VIL1 – Villin-1 in Homo sapiens

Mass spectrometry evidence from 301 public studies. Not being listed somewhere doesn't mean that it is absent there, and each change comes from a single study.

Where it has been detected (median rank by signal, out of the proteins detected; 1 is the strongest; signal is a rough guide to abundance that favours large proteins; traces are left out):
* 3D intestinal model  rank 12 of 1100 (1 study)
* intestinal epithelial cell monolayers  rank 35 of 5500 (1 study)
* ileum  rank 33 of 3500 (1 study)
* 3D intestinal model (Homo sapiens with Entamoeba histolytica)  rank 20 of 1200 (1 study)
* enteroids  rank 48 of 6300 (1 study)
* intestinal organoid monolayers (Homo sapiens with microbial community)  rank 52 of 6300 (1 study)
* terminal ileum  rank 26 of 1500 (1 study)
* small intestine epithelium  rank 20 of 890 (1 study)
* Hep3B2.1-7 cells  rank 55 of 6600 (1 study)
* Caco-2 cells (Homo sapiens with Severe acute respiratory syndrome coronavirus 2)  rank 52 of 5100 (4 studies, 46 to 76)
* ileal surface epithelium  rank 25 of 1100 (1 study)
* GP2d cells  rank 68 of 6200 (1 study)
* LS1034 cells  rank 81 of 7900 (1 study)
* colorectal cancer organoids  rank 80 of 4600 (4 studies, 38 to 320)
* HepAD38 cells  rank 78 of 4400 (1 study)
* Caco-2 cells  rank 91 of 4500 (7 studies, 35 to 300)
* colon organoids  rank 80 of 3300 (3 studies, 41 to 89)
* LS180 cells  rank 150 of 11000 (1 study)
* pancreatic duct-like organoids  rank 110 of 5200 (2 studies, 100 to 110)
* jejunal enterocytes  rank 140 of 6200 (1 study)
* Huh7 cells (Homo sapiens with MERS coronavirus)  rank 150 of 6900 (1 study)
* SW1463 cells  rank 180 of 8600 (1 study)
* jejunal mucosa  rank 160 of 6400 (1 study)
* C3A cells  rank 120 of 3400 (1 study)
* NCM460 cells  rank 76 of 1300 (1 study)
* kidney tubules  rank 150 of 5000 (1 study)
* NUGC cells  rank 100 of 2200 (1 study)
* stool  rank 42 of 370 (1 study)
* colon goblet cells  rank 180 of 6800 (1 study)
* ascending colon  rank 110 of 2300 (1 study)
* pancreatic β-like cell spheroids  rank 120 of 2400 (1 study)
* 1411H cells  rank 110 of 2100 (1 study)
* Huh7 cells (Homo sapiens with SARS coronavirus)  rank 200 of 6500 (1 study)
* HepG2 cells  rank 200 of 6200 (19 studies, middle half 160 to 370)
* SW620 cells  rank 180 of 5000 (6 studies, 100 to 580)
* duodenum  rank 100 of 1300 (2 studies, 84 to 120)
* HPAF-II cells  rank 170 of 3800 (2 studies, 77 to 270)
* TT cells  rank 260 of 8100 (1 study)
* OE19 cells  rank 170 of 3200 (1 study)
* jejunal enteroids  rank 250 of 6700 (1 study)
* MKN cells  rank 140 of 2200 (1 study)
* proximal colon  rank 120 of 1600 (1 study)
* transplanted colon organoids  rank 220 of 4700 (1 study)
* patient-derived tumoroids  rank 260 of 6600 (1 study)
* LS174T cells  rank 220 of 4700 (2 studies, 79 to 360)
* distal colon  rank 130 of 1600 (1 study)
* kidney tubulointerstitium  rank 270 of 6800 (1 study)
* colon mucosa  rank 200 of 3700 (4 studies, 160 to 220)
* VL-17A cells  rank 270 of 6100 (1 study)
* Huh7 cells  rank 260 of 5600 (12 studies, middle half 100 to 340)
* AsPC-1 cells  rank 230 of 4000 (3 studies, 140 to 270)
* Huh7 cells (Homo sapiens with Severe acute respiratory syndrome coronavirus 2)  rank 300 of 5900 (2 studies, 260 to 340)
* HT-29 cells  rank 330 of 6800 (5 studies, 47 to 1500)
* colon  rank 270 of 4300 (9 studies, middle half 240 to 470)
* MKN45 cells  rank 200 of 2400 (1 study)
* kidney cortex  rank 280 of 4600 (2 studies, 110 to 460)
* NUGC-4 cells  rank 210 of 2300 (1 study)
* jejunum  rank 57 of 160 (1 study)
* SW480 and SW620 cells  rank 270 of 3700 (1 study)
* intestine  rank 230 of 2400 (2 studies, 200 to 270)
* AGS cells  rank 360 of 5300 (3 studies, 240 to 500)
* colorectal tumor  rank 320 of 4000 (5 studies, 200 to 480)
* gastric cancer cell lines  rank 470 of 7500 (1 study)
* intestinal organoids  rank 200 of 1200 (2 studies, 35 to 360)
* colorectal adenoma  rank 450 of 5200 (2 studies, 400 to 510)
* Huh7 cells (Homo sapiens with Zika virus)  rank 280 of 1800 (1 study)
* Huh7 cells (Homo sapiens with Poliovirus)  rank 300 of 1800 (1 study)
* liver metastasis  rank 600 of 7000 (1 study)
* rectal cancer  rank 480 of 4000 (1 study)
* kidney  rank 430 of 3000 (9 studies, middle half 340 to 500)
* Huh7 cells (Homo sapiens with Dengue virus)  rank 350 of 1800 (1 study)
* hESC-derived organoids  rank 700 of 7200 (1 study)
* liver spheroids  rank 520 of 3700 (2 studies, 480 to 560)
* SNU-423 cells  rank 710 of 6600 (1 study)
* Huh-7 Lunet cells  rank 460 of 2700 (1 study)
* imBMEP-A cells  rank 540 of 3500 (1 study)
* Huh1 cells  rank 700 of 5900 (2 studies, 540 to 860)
* pancreatic neuroendocrine neoplasm  rank 770 of 7000 (1 study)
* induced hepatocytes  rank 750 of 5900 (1 study)
* KM12L4a cells  rank 790 of 5600 (1 study)
* kidney organoids  rank 690 of 4200 (1 study)
* stem cell-derived islets  rank 740 of 4700 (1 study)
* A549-ACE2 cells  rank 880 of 6300 (1 study)
* A549-ACE2 cells (Homo sapiens with Severe acute respiratory syndrome coronavirus 2)  rank 880 of 6300 (1 study)
* choroid plexus organoids  rank 920 of 6300 (1 study)
* metastatic pancreatic ductal adenocarcinoma tumor  rank 990 of 7000 (1 study)
* liver microtissues  rank 430 of 1300 (1 study)
* SW480 cells  rank 1000 of 6800 (6 studies, 160 to 2700)
* tubulointerstitium  rank 480 of 1300 (1 study)
* hepatocyte-like cells  rank 830 of 3300 (1 study)
* iPSC-derived cardioids  rank 1000 of 4600 (1 study)
* pancreatic tumor  rank 1300 of 7600 (3 studies, 1200 to 1400)
* pancreatic tumor epithelium  rank 880 of 3200 (1 study)
* 22Rv1 cells  rank 1100 of 5100 (6 studies, 450 to 3200)
* primary hepatocytes  rank 1100 of 4900 (3 studies, 950 to 1600)
* amniotic fluid  rank 680 of 1700 (2 studies, 430 to 940)
* feces  rank 400 of 610 (1 study)
* NCI-H660 cells  rank 1600 of 9500 (1 study)
* prostate tumor orthograft (Homo sapiens with Mus musculus)  rank 900 of 3000 (1 study)
* hepatocytes  rank 1000 of 3500 (7 studies, 400 to 1900)
* hepatic progenitor cells  rank 1000 of 3400 (1 study)
* 293T cells  rank 1500 of 7600 (1 study)
* 293T cells (Homo sapiens with Severe acute respiratory syndrome coronavirus 2)  rank 1600 of 7600 (1 study)
* pancreas  rank 1100 of 3600 (6 studies, 740 to 2700)
* lentoid bodies  rank 1800 of 8700 (1 study)
* hepatocyte spheroids  rank 1100 of 3200 (3 studies, 600 to 1400)
* blood platelets  rank 990 of 2600 (2 studies, 840 to 1100)
* bile  rank 890 of 2000 (2 studies, 800 to 970)
* pancreatic stroma  rank 1400 of 5300 (1 study)
* DLD-1 cells  rank 1500 of 5600 (6 studies, 210 to 6000)
* iPSC-derived cardiomyocytes  rank 1600 of 6500 (3 studies, 1300 to 6400)
* Calu-3 cells  rank 1800 of 7400 (2 studies, 520 to 3000)
* HCCLM3 cells  rank 1600 of 5800 (1 study)
* exocrine pancreas  rank 1700 of 5800 (2 studies, 1200 to 2200)
* exocrine pancreas parenchyma  rank 1100 of 2500 (1 study)
* platelets  rank 1300 of 3300 (4 studies, 67 to 2200)
* bile duct  rank 1700 of 4600 (1 study)
* A549 cells (Homo sapiens with Influenza A virus)  rank 2300 of 8600 (3 studies, 1900 to 3300)
* esophagus  rank 1800 of 4600 (2 studies, 1600 to 2000)
* appendix  rank 1200 of 2000 (1 study)
* urine  rank 1300 of 2300 (4 studies, 910 to 1800)
* iPSC-derived cardiac cells  rank 2300 of 6800 (1 study)
* KM12 cells  rank 2000 of 5500 (2 studies, 1400 to 2600)
* liver  rank 1900 of 4700 (20 studies, middle half 1100 to 2300)
* mammary xenograft tumor (Homo sapiens with Mus musculus)  rank 2600 of 8100 (1 study)
* embryoid bodies  rank 2400 of 7200 (1 study)
* SK-MEL-28 cells  rank 3200 of 11000 (1 study)
* pancreatic islets  rank 2100 of 4700 (3 studies, 920 to 2300)
* pancreatic stellate cells  rank 2000 of 4200 (1 study)
* 1321N1 cells  rank 3300 of 11000 (1 study)
* HCT-15 cells  rank 2300 of 5400 (1 study)
* prostate cancer cells  rank 3200 of 9600 (1 study)
* feces (microbial community with Homo sapiens)  rank 1900 of 3000 (1 study)
* pancreatic cancer cell lines  rank 2100 of 3500 (1 study)
* Calu-3 cells (Homo sapiens with Severe acute respiratory syndrome coronavirus 2)  rank 3000 of 7400 (3 studies, 550 to 3900)
* MIA PaCa-2 cells  rank 3400 of 8600 (1 study)
* KM12SM cells  rank 3100 of 6700 (1 study)
* foreskin fibroblasts  rank 3600 of 9000 (1 study)
* A549-hACE2 cells  rank 3100 of 6700 (1 study)
* A549-hACE2 cells (Homo sapiens with Severe acute respiratory syndrome coronavirus 2)  rank 3200 of 6700 (1 study)
* A549 cells (Homo sapiens with Simian adenovirus Y25 with Severe acute respiratory syndrome coronavirus 2)  rank 3200 of 6400 (1 study)
* embryonic stem cells  rank 3600 of 8100 (2 studies, 2500 to 4700)
* H9 embryonic stem cells  rank 2700 of 4600 (1 study)
* induced pluripotent stem cells  rank 3600 of 7800 (9 studies, middle half 2400 to 4600)
* A549 cells  rank 3400 of 6500 (9 studies, middle half 1800 to 3900)
* A549 cells (Homo sapiens with Severe acute respiratory syndrome coronavirus 2)  rank 2900 of 4500 (1 study)
* lung  rank 4500 of 9800 (2 studies, 1700 to 7200)
* peripheral blood mononuclear cells  rank 3700 of 6500 (2 studies, 3000 to 4400)
* 2-cell embryo  rank 3600 of 6100 (1 study)
* HPNE cells  rank 3300 of 4900 (1 study)
* tumor  rank 3800 of 6200 (1 study)
* stem cell-derived cerebral organoids  rank 3600 of 5600 (1 study)
* germinal vesicle oocytes  rank 3900 of 6000 (1 study)
* cancer cell lines  rank 4400 of 6600 (1 study)
* H460 cells  rank 4400 of 6500 (1 study)
* H441 cells  rank 4900 of 7600 (1 study)

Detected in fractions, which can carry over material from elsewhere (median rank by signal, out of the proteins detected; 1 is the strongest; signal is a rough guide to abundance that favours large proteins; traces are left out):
* Huh7 cells, cytoplasm  rank 24 of 5700 (1 study)
* Caco-2 cells, membranes  rank 37 of 2600 (1 study)
* pancreatic cancer stem cells, culture medium  rank 47 of 1400 (1 study)
* DiFi cells, extracellular nanoparticles  rank 60 of 1300 (1 study)
* pancreatic cancer cells, culture medium  rank 65 of 1300 (1 study)
* Huh7 cells, nucleus  rank 120 of 4200 (1 study)
* Caco-2 cells, culture medium  rank 150 of 2000 (1 study)
* LS1034 cells, culture medium  rank 290 of 5700 (1 study)
* Huh7 cells, culture medium  rank 160 of 1400 (1 study)
* HepG2 cells, culture medium  rank 150 of 1100 (1 study)
* 1411H cells, culture medium  rank 150 of 990 (1 study)
* Huh7 cells, polysomes (Homo sapiens with Dengue virus)  rank 170 of 880 (1 study)
* pancreatic cancer cell lines, cell surface  rank 370 of 3600 (1 study)
* amniotic fluid, extracellular vesicles  rank 370 of 3400 (3 studies, 86 to 640)
* virions (Zaire ebolavirus with Homo sapiens)  rank 400 of 3300 (1 study)
* MIHA cells, extracellular vesicles  rank 320 of 1800 (1 study)
* Huh7 cells, polysomes  rank 250 of 990 (1 study)
* AsPC-1 cells, culture medium  rank 290 of 1300 (1 study)
* HepG2 cells, mitochondria  rank 480 of 1700 (1 study)
* KM12L4a cells, culture medium  rank 770 of 2700 (1 study)
* colorectal cancer organoids, culture medium  rank 900 of 3700 (1 study)
* liver, low-speed pellet  rank 1100 of 3600 (1 study)

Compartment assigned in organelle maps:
* cytosol  NCI-H2009 cells, NCI-H727 cells

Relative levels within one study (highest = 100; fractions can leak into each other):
* large intestine cancer cell lines 100, stomach cancer cell lines 29, liver cancer cell lines 24, biliary tract cancer cell lines 10, down to thyroid cancer cells 6
* HCC1569 cells 100, BT-549 cells 14, HCC1937 cells 11, HCC1954 cells 10, down to SK-BR-3 cells 9
* induced pluripotent stem cells 100, embryoid bodies 48, foreskin fibroblasts 8
* HT-29 cells 100, induced pluripotent stem cells 14, RKO cells 4
* embryonic stem cells 100, embryoid bodies 56, foreskin fibroblasts 44
* TT cells 100, COR-L24 cells 1
* Caco-2 cells membranes 100
* NUGC cells 100, MKN cells 78, HFE cells 1
* Hep3B cells 100, Huh7 cells 80, HepG2 cells 56, HuH-1 cells 40, down to PH5CH hepatocytes 1
* MCF7 cells 100, K562 cells 19
* AsPC-1 cells 100, Panc 10.05 cells 1, PANC-1 cells 1, MIA PaCa-2 cells 1
* HepG2 cells 100, RKO cells 1, HEK293 cells 1, Jurkat cells 1, down to K562 cells 1
* Hep3B cells 100, Huh7 cells 80, HepG2 cells 56, HuH-1 cells 40, down to PH5CM-LTb1 cells 1
* fractions of DiFi cells: extracellular vesicles 100, non-vesicular fraction 25, heavy extracellular vesicles 14
* terminal ileum 100, proximal colon 23, distal colon 21

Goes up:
* long-term zinc treatment vs untreated, in human 22Rv1 prostate cancer cells: 6.6-fold (n=3)
* 22Rv1 prostate cancer cells vs benign RWPE-1 cells, both in MEM, in human 22Rv1 prostate cancer cells vs human RWPE-1 benign prostate epithelial cells: quantified only in 22Rv1 (n=3)
* PTGES3 CRISPRi knockdown vs control sgRNA, in human 22Rv1 prostate cancer cells expressing CRISPRi: 1.6-fold (n=3)
* CSC-enriched spheroids in serum-free 3D culture vs adherent parental cells in serum-containing medium, in human HCT116 colorectal cancer cells: 5.2-fold (n=3)
* day 12 of hepatogenic differentiation vs day 0 undifferentiated, in human induced pluripotent stem cells undergoing hepatogenic differentiation: 40-fold (n=4)
* day 12 of HC3X differentiation vs day 0 undifferentiated, in human induced pluripotent stem cells undergoing hepatogenic differentiation: 28-fold (n=4)
* day 20 of HC3X differentiation vs day 0 undifferentiated, in human induced pluripotent stem cells undergoing hepatogenic differentiation: 70-fold (n=4)
* induced hepatocytes vs iPSCs, both control, in induced hepatocytes differentiated from human iPSCs in culture vs human induced pluripotent stem cells: 20-fold (n=5)
* day 1 vs day 0 of neuronal differentiation, in H9 human embryonic stem cells differentiating into induced neurons by NGN2 induction: 2.9-fold (n=2)
* day 2 vs day 0 of neuronal differentiation, in H9 human embryonic stem cells differentiating into induced neurons by NGN2 induction: 1.9-fold (n=2)
* iPSC 201B7 vs parental dermal fibroblasts, in human induced pluripotent stem cells 201B7 vs human dermal fibroblasts HDF1388 in culture: quantified only in iPSC (n=3)
* day 17 of differentiation vs day 0, in human induced pluripotent stem cells differentiated into keratinocytes in culture: 3.6-fold (n=5)
* day 4 of differentiation vs day 0 iPSCs, in human Ff-I01 iPSCs differentiated into hepatocyte-like cells in 2D culture: 2-fold (n=2)
* day 7 of differentiation vs day 0 iPSCs, in human Ff-I01 iPSCs differentiated into hepatocyte-like cells in 2D culture: 2.3-fold (n=3)
* day 9 of differentiation vs day 0 iPSCs, in human Ff-I01 iPSCs differentiated into hepatocyte-like cells in 2D culture: 4.2-fold (n=3)
* day 11 of differentiation vs day 0 iPSCs, in human Ff-I01 iPSCs differentiated into hepatocyte-like cells in 2D culture: 5.4-fold (n=3); this study has 3 more such comparisons
* apical-out suspension culture vs Matrigel culture, both in differentiation medium for 6 days, in human jejunal enteroids derived from adult stem cells: 2.1-fold (n=4)
* hepatocellular carcinoma tumor vs adjacent non-tumor tissue, in liver tissue from patients with hepatocellular carcinoma: 3.8-fold (n=124)
* lymphocyte-rich hepatocellular carcinoma vs adjacent normal tissue, in formalin-fixed paraffin-embedded liver tissue from patients with hepatocellular carcinoma: 1.9-fold (n=13)
* long-term estrogen-deprived (LTED) vs parental, both serum-starved and unstimulated, in human MCF7 breast cancer cells: 2.7-fold (n=3)
* long-term estrogen-deprived (LTED) cells in their own estrogen-free medium vs parental cells in normal medium, in human MCF7 breast cancer cells: 3.9-fold (n=3)
* long-term estrogen deprivation vs parental regular medium, in human MCF7 breast cancer cells: 4.4-fold (n=3)
* acinar cell carcinoma vs normal, in formalin-fixed paraffin-embedded pancreas tissue from people: 3.4-fold (n=9)
* day 59 duct-like organoids vs day 13 pancreatic progenitors, in pancreatic cells differentiated in vitro from human embryonic stem cell line HUES8: 3.1-fold (n=3)
* signet ring carcinoma cells vs non-cancerous epithelial cells, in laser-microdissected cells from formalin-fixed prostate tissue of a patient with signet ring cell carcinoma: quantified only in signet ring cells (n=3)
* 500 nM decitabine vs untreated, in human SKOV3-IP1 ovarian cancer cells: quantified only in decitabine (n=3)

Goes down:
* cisplatin vs dimethylformamide vehicle, in human A549 lung carcinoma cells: 1.8-fold (n=5)
* term vs second trimester gestation, in extracellular vesicles isolated from human amniotic fluid: 18-fold (n=6)
* Crohn's disease affected area vs control, in ascending colon biopsies from pediatric patients: 1.9-fold (n=32)
* ulcerative colitis affected area vs control, in ascending colon biopsies from pediatric patients: 2.3-fold (n=30)
* Crohn's disease affected area vs non-affected area, in ascending colon biopsies from pediatric patients: 1.8-fold (n=32)
* 3D culture vs 2D culture, in human C3A hepatocellular carcinoma cells: 2.3-fold (n=3)
* alpha variant SARS-CoV-2 (3 days) vs not infected, in human Calu-3 lung adenocarcinoma cells: 1.3-fold (n=3)
* alpha variant SARS-CoV-2 (7 days) vs not infected, in human Calu-3 lung adenocarcinoma cells: 1.6-fold (n=3)
* colon tumour vs non-tumour mucosa, in extracellular vesicles isolated from the interstitium of human colon tissue: 2.1-fold (n=10)
* cortical organoids (IDMA medium) vs undifferentiated iPSCs, in 10-week cortical organoids differentiated from human induced pluripotent stem cells vs human induced pluripotent stem cells (UCLiOO017-A-1 line): quantified only in iPSC (n=3)
* embryoid bodies vs iPSCs, in embryoid bodies differentiated from human hi12 iPSCs vs human hi12 induced pluripotent stem cells: 2.1-fold (n=3)
* embryoid body differentiation vs undifferentiated stem cells, in embryoid bodies differentiated from human H9 embryonic stem cells vs human H9 embryonic stem cells: 1.5-fold (n=3)
* embryoid body differentiation vs undifferentiated stem cells, in embryoid bodies differentiated from human HS980 embryonic stem cells vs human HS980 embryonic stem cells: 1.8-fold (n=3)
* TM9SF2 knockdown vs non-targeting shRNA control, in human H460 lung cancer cells: 5-fold (n=3)
* gefitinib-resistant HCC827/GR vs parental HCC827, in human HCC827 lung adenocarcinoma cells: quantified only in HCC827 parental (n=3)
* HNF4A DNA-binding domain deletion vs wild type, at day 9, in hepatic progenitor cells (day 9 of differentiation) derived from human embryonic stem cells: quantified only in Day 9 WT (n=4)
* HNF4A SUMO consensus motif mutant (K365R, D367A) vs wild type, at day 9, in hepatic progenitor cells (day 9 of differentiation) derived from human embryonic stem cells: 1.6-fold (n=4)
* HNF4A DNA-binding domain deletion vs wild type, at day 16, in immature hepatocytes (day 16 of differentiation) derived from human embryonic stem cells: quantified only in Day 16 WT (n=4)
* 50 µM mitragynine (24 h) vs DMSO vehicle, in human HT-29 colorectal adenocarcinoma cells: 1.5-fold (n=5)
* poliovirus (3 h) vs mock, in polysomes isolated from human Huh7 cells: 48-fold (n=3)
* poliovirus (4 h) vs mock, in polysomes isolated from human Huh7 cells: 20-fold (n=3)
* ulcer edge vs paired non-involved tissue, in ileal biopsies from patients with Crohn's disease: 1.8-fold (n=8)
* Ngn2-induced neurons (18 days) vs hiPSCs, in human hiPSC-derived Ngn2-induced neurons vs human hiPSCs: 19-fold (n=2)
* day 6 vs day 0 of neuronal differentiation, in H9 human embryonic stem cells differentiating into induced neurons by NGN2 induction: 3-fold (n=2)
* day 8 vs day 0 of neuronal differentiation, in H9 human embryonic stem cells differentiating into induced neurons by NGN2 induction: 3.6-fold (n=2)
* day 10 vs day 0 of neuronal differentiation, in H9 human embryonic stem cells differentiating into induced neurons by NGN2 induction: 5.9-fold (n=2)
* day 12 vs day 0 of neuronal differentiation, in H9 human embryonic stem cells differentiating into induced neurons by NGN2 induction: 5.9-fold (n=2)
* day 60 vs day 5 of maturation, wild type, in human iPSC-derived cardiomyocytes: 6.2-fold (n=3)
* day 60 vs day 5 of maturation, cTnC D65A mutant, in human iPSC-derived cardiomyocytes: 27-fold (n=3)
* day 3 of neuronal differentiation vs undifferentiated iPSCs, in human KOLF2.1J iPSCs differentiated into neurons in culture: 8-fold (n=5)
* day 10 of neuronal differentiation vs undifferentiated iPSCs, in human KOLF2.1J iPSCs differentiated into neurons in culture: 6.4-fold (n=5)
* day 28 of neuronal differentiation vs undifferentiated iPSCs, in human KOLF2.1J iPSCs differentiated into neurons in culture: 15-fold (n=5)
* day 3 vs day 0 of doxycycline-induced NGN3 differentiation, in human NGN3-inducible iPSC-derived neurons (NGN3m line) differentiated in culture: 5.2-fold (n=3)
* day 5 vs day 0 of doxycycline-induced NGN3 differentiation, in human NGN3-inducible iPSC-derived neurons (NGN3m line) differentiated in culture: 12-fold (n=3)
* day 5 vs day 3 of doxycycline-induced NGN3 differentiation, in human NGN3-inducible iPSC-derived neurons (NGN3m line) differentiated in culture: 2.4-fold (n=3)
* chromophobe renal cell carcinoma tumour vs adjacent healthy kidney tissue, in adjacent non-tumour kidney tissue from patients with chromophobe renal cell carcinoma: quantified only in healthy kidney (n=10)
* hypoxia (1% O2, 48 h) vs normoxia at day 20, in iPSC-derived kidney organoids at day 20 of differentiation: 1.7-fold (n=4)
* day 34 vs day 22 of differentiation, in kidney organoids differentiated from human induced pluripotent stem cells: 3.4-fold (n=3)
* hepatocellular carcinoma vs intrahepatic cholangiocarcinoma on normal liver, in fresh-frozen tumour tissue from patients with liver or bile duct cancers: 3.2-fold (n=6)
* severe alcohol-related hepatitis vs healthy liver, in RIPA-insoluble protein fraction of human liver tissue: 5.8-fold (n=11)
* severe alcohol-related hepatitis vs alcohol-related cirrhosis, in RIPA-insoluble protein fraction of human liver tissue: 3.8-fold (n=11)
* squamous cell carcinoma vs adenocarcinoma, in early-stage non-small cell lung cancer tumours: 1.5-fold (n=32)
* 4 days vs 0 min of differentiation, in human pluripotent stem cells differentiating into cerebral organoids: 1.9-fold (n=4)
* 8 days vs 0 min of differentiation, in human pluripotent stem cells differentiating into cerebral organoids: 1.8-fold (n=4)
* oxaliplatin vs untreated, both with OGT knockdown, in human SW620 colorectal cancer cells: 1.7-fold (n=3)

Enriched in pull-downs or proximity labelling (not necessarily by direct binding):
* HA-SARS-CoV ORF9b pull-down vs control pull-down, in anti-HA pull-downs from human A549 cells expressing HA-tagged viral proteins: 5.2-fold (n=4)
* p53 pull-down vs IgG control, in starvation medium, in anti-p53 (DO1) RIME pull-downs from nuclei of human HepG2 cells: 4.9-fold (n=3)
* MFN2 pull-down vs IgG control pull-down, in wild-type cells, in anti-MFN2 immunoprecipitations from human MShef11 embryonic stem cells vs anti-IgG control immunoprecipitations from human MShef11 embryonic stem cells: 4.9-fold (n=3)

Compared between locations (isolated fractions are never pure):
* heavy EVs vs small EVs, in conditioned medium of human DiFi colorectal cancer cells grown in a 3D hollow-fiber bioreactor: 5.1-fold lower (n=4)
* non-vesicular fraction vs small EVs, in conditioned medium of human DiFi colorectal cancer cells grown in a 3D hollow-fiber bioreactor: 4-fold lower (n=4)
* fibroblasts vs iPSCs, in Homo sapiens: 12-fold lower (n=3)
* foreskin fibroblasts vs H9 embryonic stem cells, in Homo sapiens: 1.6-fold lower (n=3)
* foreskin fibroblasts vs HS980 embryonic stem cells, in Homo sapiens: 2.2-fold lower (n=3)
* HCT116 vs HCT15 cells, both with BSA vehicle, in Homo sapiens: quantified only in HCT15 BSA (n=6)
* hepatic stellate cells vs hepatocytes, in Homo sapiens: 170-fold lower (n=3)
* HepG2 cells vs PH5CH hepatocytes, in Homo sapiens: 550-fold higher (n=3)
* HT-29 cells vs iPSCs, in Homo sapiens: 7.3-fold higher (n=3)
* Huh-7 Lunet hepatoma cells vs HEK293 cells, in Homo sapiens: quantified only in Huh-7 Lunet (n=4)
* HUVECs vs iPSCs, in Homo sapiens: quantified only in iPSC (n=3)
* liver sinusoidal endothelial cells vs hepatocytes, in Homo sapiens: quantified only in Hepatocytes (n=3)
* ductal organoids vs exocrine tissue, in Homo sapiens: 16-fold higher (n=2)
* stroma vs tumor epithelium, in Homo sapiens: 3.9-fold lower (n=15)
* RKO cells vs iPSCs, in Homo sapiens: 3.3-fold lower (n=3)
* tumor cell compartment vs stroma compartment, primary tumor, in Homo sapiens: 8.5-fold higher (n=12)
* small extracellular vesicles vs cell lysate, in human SW480 colorectal cancer cells: 1.9-fold higher (n=3)
* large extracellular vesicles vs cell lysate, in human SW480 colorectal cancer cells: 2.1-fold higher (n=3)
* small extracellular vesicles vs cell lysate, in human SW620 colorectal cancer cells: 8.1-fold higher (n=3)
* large extracellular vesicles vs cell lysate, in human SW620 colorectal cancer cells: 9.8-fold higher (n=3)
* small membrane-bound remnants vs cell lysate, in human SW620 colorectal cancer cells: 3.7-fold higher (n=3)